== TCL1 family AKT coactivator A (TCL1A) in Bos taurus ==

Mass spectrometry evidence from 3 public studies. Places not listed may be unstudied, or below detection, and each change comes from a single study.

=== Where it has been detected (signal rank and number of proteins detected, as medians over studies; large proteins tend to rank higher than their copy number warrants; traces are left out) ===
- blastocyst  rank 680 of 2300 (1 study)
- 4-6 cell embryo  rank 790 of 1600 (1 study)
- embryo  rank 900 of 1700 (1 study)
- 8-12 cell embryo  rank 940 of 1600 (1 study)